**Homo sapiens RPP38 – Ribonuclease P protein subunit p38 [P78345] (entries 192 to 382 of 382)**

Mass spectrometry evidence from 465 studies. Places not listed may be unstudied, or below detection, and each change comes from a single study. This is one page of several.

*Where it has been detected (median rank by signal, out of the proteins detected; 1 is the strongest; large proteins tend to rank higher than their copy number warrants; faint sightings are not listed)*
AML cells [#3600 of 6300 (2 studies, 3200 to 4000)]
IGROV1 cells [#3300 of 5200 (1 study)]
SK-MEL-28 cells [#4700 of 11000 (1 study)]
VCaP cells [#3600 of 6300 (2 studies, 3300 to 3800)]
SH-SY5Y cells [#4100 of 8000 (10 studies, middle half 3500 to 4500)]
EOL-1 cells [#3500 of 5900 (1 study)]
urothelial cells [#4000 of 7500 (1 study)]
granulosa cells [#3500 of 5700 (1 study)]
LS174T cells [#3500 of 6000 (1 study)]
DAOY cells [#3800 of 7000 (1 study)]
SNU-C5 cells (Homo sapiens with Escherichia coli) [#4400 of 9100 (1 study)]
BT40 cells [#3100 of 4600 (1 study)]
KURAMOCHI cells [#3300 of 5100 (1 study)]
OECM-1 cells [#3700 of 6700 (1 study)]
blood outgrowth endothelial cells [#4200 of 8300 (1 study)]
MCF7 and T47D cells [#4000 of 7400 (1 study)]
fibroblasts (Homo sapiens with human cytomegalovirus) [#3700 of 6600 (1 study)]
RS4;11 cells [#3500 of 5800 (1 study)]
SKOV3-IP1 cells [#3700 of 6300 (1 study)]
cerebral organoids [#3800 of 6800 (3 studies, 1500 to 5100)]
Huh7 cells [#4000 of 7500 (8 studies, middle half 3500 to 4700)]
THP-1 cells [#3600 of 6100 (5 studies, 1500 to 4000)]
UM-UC-3 cells [#3300 of 5200 (1 study)]
cholangiocytes [#4100 of 7500 (1 study)]
A375 cells [#3800 of 6400 (8 studies, middle half 3100 to 4000)]
TIG-3 cells [#3800 of 6700 (1 study)]
NCI-H1975 cells [#4200 of 7900 (1 study)]
U2OS cells [#3900 of 6700 (9 studies, middle half 3100 to 3900)]
induced neurons [#4400 of 8700 (2 studies, 3700 to 5100)]
Flp-In 293 cells [#4100 of 7700 (1 study)]
soleus muscle [#3600 of 5800 (1 study)]
A431 cells [#4200 of 7900 (3 studies, 3000 to 4300)]
mesenchymal stem cells [#4000 of 7200 (2 studies, 3000 to 5000)]
A549 cells (Homo sapiens with Human adenovirus C serotype 5) [#3600 of 5600 (1 study)]
neurons [#3600 of 5800 (1 study)]
SNU-C5 cells [#4200 of 8000 (1 study)]
cardiac endothelial cells [#4400 of 8400 (1 study)]
CD8+ CAR-T cells [#3800 of 6400 (1 study)]
renal proximal tubular epithelial cells [#4200 of 7500 (1 study)]
HFFF-TERT fibroblasts (Homo sapiens with human cytomegalovirus) [#4100 of 7300 (1 study)]
cultured breast cell line [#4100 of 6900 (1 study)]
enteroids [#3900 of 6300 (1 study)]
U937 cells [#3700 of 5800 (2 studies, 2900 to 4600)]
renal proximal tubular epithelial cells (Homo sapiens with BK polyomavirus) [#4200 of 7500 (1 study)]
double-positive cells [#3700 of 5800 (1 study)]
NALM-6 cells [#4400 of 8100 (1 study)]
AMO-1 cells [#3600 of 5300 (1 study)]
OVCAR-8 cells [#3900 of 6300 (2 studies, 3400 to 4400)]
ovarian tumor [#4500 of 8100 (2 studies, 3900 to 5000)]
MDA-MB-468 cells [#4100 of 6700 (3 studies, 1200 to 4100)]
skin fibroblasts [#4300 of 7300 (2 studies, 3800 to 4700)]
HEL cells [#3700 of 5500 (1 study)]
naive T cells [#3700 of 5400 (1 study)]
hepatocytes [#3600 of 5200 (1 study)]
iPSC-derived neural cells [#4500 of 8300 (1 study)]
ARPE-19 cells [#4500 of 8300 (1 study)]
iPSC-derived cardiomyocytes [#4000 of 6400 (4 studies, 1800 to 4400)]
SK-MEL-147 cells [#4500 of 8000 (1 study)]
MOLT-4 cells [#3900 of 6100 (1 study)]
SW1990 cells [#4200 of 7000 (1 study)]
AsPC-1 cells [#4100 of 6700 (1 study)]
prostate cancer organoids [#4200 of 7100 (1 study)]
Ramos cells [#4100 of 6700 (2 studies, 4000 to 4300)]
iPSC-derived macrophages [#4900 of 9100 (1 study)]
KBM-7 cells [#4400 of 7500 (1 study)]
iPSC-derived cardiac cells [#4200 of 6800 (1 study)]
HCCLM3 cells [#3900 of 5800 (1 study)]
umbilical vein endothelial cells [#3900 of 5900 (3 studies, 2300 to 4400)]
BJ-5ta cells [#4100 of 6400 (1 study)]
KG-1 cells [#4000 of 6000 (1 study)]
LS1034 cells [#4600 of 7900 (1 study)]
H460 cells [#4200 of 6500 (1 study)]
RC-K8 cells [#4600 of 7800 (1 study)]
OCI-AML5 cells [#4000 of 5900 (1 study)]
microglia [#4400 of 7200 (1 study)]
WM239A cells [#4400 of 7200 (1 study)]
ME-1 cells [#4000 of 5800 (1 study)]
LNCaP AI cells [#4300 of 6700 (1 study)]
lung [#5200 of 9800 (2 studies, 3600 to 6900)]
hTERT RPE-1 cells [#4500 of 7100 (1 study)]
K029A cells [#4300 of 6600 (1 study)]
MM6 cells [#4100 of 5900 (1 study)]
Huh7 cells (Homo sapiens with MERS coronavirus) [#4500 of 6900 (1 study)]
GP2d cells [#4400 of 6700 (1 study)]
T-ALL cells [#4700 of 7500 (1 study)]
medulloblastoma [#4900 of 8200 (1 study)]
skin organoid epidermis [#4600 of 7100 (1 study)]
medulloblastoma tumor [#5000 of 8300 (1 study)]
placenta barrier model [#4600 of 7000 (1 study)]
HMC3 cells [#4900 of 8100 (2 studies, 4600 to 5300)]
colorectal tumor [#4900 of 8000 (2 studies, 3900 to 5900)]
kidney tubular epithelial cells [#5300 of 9200 (1 study)]
LPS141 cells [#5100 of 8200 (1 study)]
bone marrow mesenchymal stem cells [#4700 of 7100 (1 study)]
CD34+ hematopoietic stem/progenitor cells [#4700 of 7000 (1 study)]
osteoblasts [#4800 of 7100 (1 study)]
SaOS-2 cells [#4800 of 7000 (1 study)]
osteosarcoma cells [#4800 of 7100 (1 study)]
liver sinusoidal endothelial cells [#4800 of 6800 (1 study)]
GAMG cells [#5000 of 7400 (1 study)]
IMR-90 cells [#5100 of 7500 (1 study)]
pancreatic tumor [#5500 of 8200 (2 studies, 5000 to 6100)]

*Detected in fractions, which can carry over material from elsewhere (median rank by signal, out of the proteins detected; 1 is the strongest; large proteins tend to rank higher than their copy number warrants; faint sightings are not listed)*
foreskin fibroblasts, nucleus [#300 of 4500 (1 study)]
foreskin fibroblasts, cytoplasm [#1100 of 5900 (1 study)]
HEK293 cells, chromatin [#1100 of 4500 (1 study)]
HEK293F cells, nucleus [#1500 of 5100 (1 study)]

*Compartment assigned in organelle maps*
nucleus [U2OS cells, NCI-H1568 cells, NCI-H1975 cells, NCI-H2009 cells, SGBS preadipocytes, CFBE41o- cells]

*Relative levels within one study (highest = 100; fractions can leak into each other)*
biliary tract cancer cell lines 100, thyroid cancer cells 69, stomach cancer cell lines 48, pancreas cancer cell lines 48, down to bone cancer cell lines 29
U2OS cells 100, HCT116 cells 95, HEK293T cells 88, RPE1 cells 56
HuH-1 cells 100, PLC/PRF/5 cells 88, HuH-6 cells 78, PH5CH hepatocytes 74, down to Huh7 cells 41
MCF7 cells 100, BLM cells 92, SK-MEL-2 cells 78, NCI-H2030 cells 78, down to LPS141 cells 44
HuH-1 cells 100, PLC/PRF/5 cells 88, PH5CM-LTb1 cells 85, Huh-6 cells 77, down to Huh7 cells 41

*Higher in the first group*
primary B cells isolated from human peripheral blood and cultured; EBV infection (4 days) vs uninfected: 1.4× (n=3)
human BT-549 breast cancer cells vs human MCF-10A breast epithelial cells; BT-549 triple-negative breast cancer cells vs non-tumorigenic MCF-10A cells: 2.3× (n=9)
laser-microdissected epithelial cells from human fallopian tube lesions and high-grade serous carcinoma; invasive carcinoma vs FOXJ1-negative epithelium: 1.7× (n=6)
crude chromatin fraction of human HEK293 cells; heat shock vs control: 4.1× (n=3)
crude chromatin fraction of human HEK293 cells; heat shock followed by recovery vs control: 3.9× (n=3)
human FreeStyle 293-F (HEK293) suspension cells; AAV5 triple transfection (72 h) vs mock transfection: 1.7× (n=3)
human HFF-1 foreskin fibroblasts; HCMV infection (72 h) vs mock, in ZAP knockout cells: 1.7× (n=4)
human induced pluripotent stem cells differentiated into keratinocytes in culture; passage 0 vs day 17 of differentiation: 1.6× (n=5)
human MDA-MB-231 breast cancer cells vs human MCF-10A breast epithelial cells; MDA-MB-231 triple-negative breast cancer cells vs non-tumorigenic MCF-10A cells: 2.2× (n=9)
human WaGa Merkel cell carcinoma cells; TA shRNA knockdown vs no knockdown, both with doxycycline for 9 days: 1.6× (n=3)
human WaGa Merkel cell carcinoma cells; TA shRNA knockdown vs wild type (10 days): 2.3× (n=3)

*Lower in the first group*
human BxPC-3 pancreatic ductal adenocarcinoma cells; RS-35d (20 µM, 24 h) vs DMSO vehicle: 2.6× (n=3)
10-week cortical organoids differentiated from human induced pluripotent stem cells vs human induced pluripotent stem cells (UCLiOO017-A-1 line); cortical organoids (IDMA medium) vs undifferentiated iPSCs: 2.5× (n=3)
human HCCLM3 hepatocellular carcinoma cells; TGFB1 (10 ng/mL, 48 h) vs untreated: quantified only in untreated (n=3)
human HEK293T cells; chronic heat stress 39 °C for 4 days vs 37 °C, wild type: 1.6× (n=3)
CD34-positive hematopoietic stem cells from mobilized peripheral blood of healthy donors, expanded in vitro; 14 days on 2D polystyrene vs day 0: 1.6× (n=4)
induced hepatocytes differentiated from human iPSCs in culture vs human induced pluripotent stem cells; induced hepatocytes vs iPSCs, both control: 2.3× (n=5)
human hiPSC-derived Ngn2-induced neurons vs human hiPSCs; Ngn2-induced neurons (18 days) vs hiPSCs: 2.3× (n=2)
H9 human embryonic stem cells differentiating into induced neurons by NGN2 induction; day 8 vs day 0 of neuronal differentiation: 1.5× (n=2)
H9 human embryonic stem cells differentiating into induced neurons by NGN2 induction; day 10 vs day 0 of neuronal differentiation: 1.5× (n=2)
H9 human embryonic stem cells differentiating into induced neurons by NGN2 induction; day 12 vs day 0 of neuronal differentiation: 1.3× (n=2)
human induced pluripotent stem cells 201B7 vs human dermal fibroblasts HDF1388 in culture; iPSC 201B7 vs parental dermal fibroblasts: 1.7× (n=3)
human iPSC-derived cardiomyocytes; day 60 vs day 5 of maturation, wild type: 2.3× (n=3)
human iPSC-derived cardiomyocytes; day 60 vs day 5 of maturation, cTnC D65A mutant: 2.3× (n=3)
human induced pluripotent stem cells differentiated into keratinocytes in culture; day 17 of differentiation vs day 0: 2.1× (n=5)
human KOLF2.1J iPSCs differentiated into neurons in culture; day 28 of neuronal differentiation vs undifferentiated iPSCs: 1.8× (n=5)
human NGN3-inducible iPSC-derived neurons (NGN3m line) differentiated in culture; day 3 vs day 0 of doxycycline-induced NGN3 differentiation: 1.8× (n=3)
human NGN3-inducible iPSC-derived neurons (NGN3m line) differentiated in culture; day 5 vs day 0 of doxycycline-induced NGN3 differentiation: 1.7× (n=3)
human Ff-I01 iPSCs differentiated into hepatocyte-like cells in 2D culture; day 13 of differentiation vs day 0 iPSCs: 1.4× (n=3)
human Ff-I01 iPSCs differentiated into hepatocyte-like cells in 2D culture; day 17 of differentiation vs day 0 iPSCs: 1.8× (n=2)
human Ff-I01 iPSCs differentiated into hepatocyte-like cells in 2D culture; day 21 of differentiation vs day 0 iPSCs: 1.8× (n=3)
human MCF10A cells; TGF-β1 (10 days) vs untreated: 1.3× (n=2)
human MDA-MB-435 cells; CPYPP (10 µM, 24 h) vs untreated: 1.8× (n=2)
human OV231 ovarian cancer cells; wheldone (1 µM, 24 h) vs DMSO: 1.5× (n=3)
human PC3 prostate cancer cells vs human RWPE-1 benign prostate epithelial cells; PC3 prostate cancer cells vs benign RWPE-1 cells, both in MEM: 1.9× (n=3)
human ReNcell neural stem cells differentiated into neurons; day 8 vs day 0 of neuronal induction, 2D culture: 1.5× (n=2)
human ReNcell neural stem cells differentiated into neurons; day 18 vs day 0 of neuronal induction, 2D culture: 1.3× (n=2)

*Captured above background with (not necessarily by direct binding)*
anti-HA pull-downs from human A549 cells expressing HA-tagged viral proteins; HA-SARS-CoV ORF9b pull-down vs control pull-down: 2.4× (n=4)
anti-p62 immunoprecipitates from human A549 cells vs IgG control immunoprecipitates from human A549 cells; p62 pull-down vs IgG control, untreated cells: 6.5× (n=4)
Strep-Tactin pull-downs from human HEK293T cell lysate; H1.2 pull-down vs empty beads: quantified only in H1.2 (n=3)
Af1521 macrodomain pull-downs from human HEK293T cells expressing YFP-PARP14 vs empty control-bead pull-downs from human HEK293T cells expressing YFP-PARP14; Af1521 beads vs empty beads, with wild-type PARP14 expressed: quantified only in WT Af1521 (n=5, technical repeats)
anti-FLAG pull-downs from human HEK293T cells transfected with N-terminal Strep-Flag-tagged constructs; CEP70 CC1-2 fragment pull-down vs RAF1 control pull-down: quantified only in CEP70 CC1-2 (n=6)
2'O-Me RNA antisense affinity purifications from human umbilical vein endothelial cells (HUVEC) lysates; cZNF292 circRNA probe pull-down vs control probe pull-down: 6.4× (n=8)
StcE E447D mucin pull-downs from human K562 leukemia cell lysate vs human K562 leukemia cell lysate; StcE E447D pull-down vs unenriched lysate: 22× (n=3)

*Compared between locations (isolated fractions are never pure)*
Homo sapiens CD4+ T cells; nucleus vs cytosol, resting cells: 2× higher (n=3)
Homo sapiens foreskin fibroblasts; nuclear vs cytoplasmic fraction, mock-infected: 5.6× higher (n=3)
Homo sapiens HEK293F cells; nuclear fraction vs cytoplasmic fraction: 4.1× higher (n=4)
Homo sapiens; HUVECs vs iPSCs: 2.4× lower (n=3)

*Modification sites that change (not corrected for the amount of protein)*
S12 phosphorylation (P78345): human skin-derived mast cells cultured from skin; SCF (8 min) vs untreated: 1.9× lower (n=3)
S12 phosphorylation (P78345): human skin-derived mast cells cultured from skin; SCF (30 min) vs untreated: 2.4× lower (n=3)
S12 phosphorylation (P78345): human skin-derived mast cells cultured from foreskin tissue; SCF (8 min) vs untreated: 1.9× lower (n=3)
S12 phosphorylation (P78345): human skin-derived mast cells cultured from foreskin tissue; SCF (30 min) vs untreated: 2.4× lower (n=3)
S12 phosphorylation (P78345): human SW-480 colorectal adenocarcinoma cells; LB-100 (4 µM, 12 h) vs untreated: 2.5× higher (n=4)
S226 phosphorylation (P78345): human SW837 colorectal cancer cells; MRTX1257 (24 h) vs DMSO: 1.3× lower (n=4)
S235 phosphorylation (P78345): human DLD-1 cells; 10% serum (10 min) vs untreated: 1.6× higher (n=4)
S235 phosphorylation (P78345): FACS-sorted erythroid cells from in vitro differentiation of human CD34+ hematopoietic stem and progenitor cells; orthochromatic stage vs polychromatophilic stage: 3.1× lower (n=4)
S235 phosphorylation (P78345): human MIA PaCa-2 pancreatic cancer cells; MRTX1257 (24 h) vs DMSO: 2.4× lower (n=4)
S235 phosphorylation (P78345): human OVCAR5 ovarian cancer cells; cisplatin for 24 h vs untreated, V5-CT45 cells: 1.9× lower (n=4)
S235 phosphorylation (P78345): human PANC-1 pancreatic carcinoma cells; vvDD-IL2 vaccinia virus infection vs mock: 1.8× lower (n=4)
S235 phosphorylation (P78345): human pancreatic ductal adenocarcinoma cells; copanlisib (24 h) vs vehicle control (24 h): 2.4× lower (n=3)
S235 phosphorylation (P78345): human pancreatic ductal adenocarcinoma cells; copanlisib plus subasumstat (24 h) vs vehicle control (24 h): 2.6× lower (n=3)
S235 phosphorylation (P78345): human RPE1 epithelial cells; DYRK1B-SFB overexpression (doxycycline, 36 h) vs DYRK1B control line: 2.1× lower (n=2)
S235 phosphorylation (P78345): human pluripotent stem cells differentiating into cerebral organoids; 8 days vs 0 min of differentiation: 1.7× lower (n=4)
S253 phosphorylation (P78345): human BT-474 cells; 10% serum (10 min) vs untreated: 2.5× lower (n=4)
S253 phosphorylation (P78345): human HepG2 cells; 10% serum (10 min) vs untreated: 1.9× lower (n=4)
S253 phosphorylation (P78345): human ML-1 cells; 10% serum (10 min) vs untreated: 2.3× lower (n=4)
S253 phosphorylation (P78345): human OVCAR5 ovarian cancer cells; cisplatin for 24 h vs untreated, V5 control cells: quantified only in V5 untreated (n=4)
S253 phosphorylation (P78345): human OVCAR5 ovarian cancer cells; cisplatin for 24 h vs untreated, V5-CT45 cells: quantified only in CT45 untreated (n=4)
S253 phosphorylation (P78345): human retinal pigment epithelial cells; USP7 inhibitor (2 h) vs untreated: 1.7× higher (n=3)
S253 phosphorylation (P78345): human retinal pigment epithelial cells; USP7 inhibitor (4 h) vs untreated: 2.1× higher (n=2)
S253 phosphorylation (P78345): human retinal pigment epithelial cells; okadaic acid vs untreated: 2.3× higher (n=3)
S253 phosphorylation (P78345): human RPE1 epithelial cells; DYRK1B-SFB overexpression (doxycycline, 36 h) vs DYRK1B control line: 1.7× higher (n=2)
T234 phosphorylation (P78345): human NCI-H358 lung cancer cells; MRTX1257 (24 h) vs DMSO: 1.5× lower (n=4)
T234 phosphorylation (P78345): human MIA PaCa-2 pancreatic cancer cells; MRTX1257 (24 h) vs DMSO: 2.5× lower (n=4)
T234 phosphorylation (P78345): human pancreatic ductal adenocarcinoma cells; copanlisib (24 h) vs vehicle control (24 h): 3× lower (n=3)
T234 phosphorylation (P78345): human pancreatic ductal adenocarcinoma cells; copanlisib plus subasumstat (24 h) vs vehicle control (24 h): 3.5× lower (n=3)
T255 phosphorylation (P78345): human retinal pigment epithelial cells; USP7 inhibitor (2 h) vs untreated: 1.7× higher (n=3)
T255 phosphorylation (P78345): human retinal pigment epithelial cells; USP7 inhibitor (4 h) vs untreated: 2× higher (n=2)
T255 phosphorylation (P78345): human retinal pigment epithelial cells; okadaic acid vs untreated: 2.1× higher (n=3)